protein S100-B (S100B), Sus scrofa

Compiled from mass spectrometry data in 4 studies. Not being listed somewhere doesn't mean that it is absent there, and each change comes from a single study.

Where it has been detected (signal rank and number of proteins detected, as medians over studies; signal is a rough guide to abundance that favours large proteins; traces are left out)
• peripheral blood mononuclear cells	no. 490 of 2800 (1 study)
• lung lower lobe	no. 990 of 3200 (1 study)
• small intestine submucosa	no. 730 of 1300 (1 study)
• lung upper lobe	no. 1200 of 2900 (1 study)
• vocal fold	no. 1100 of 1600 (1 study)
• lung	no. 1400 of 2400 (1 study)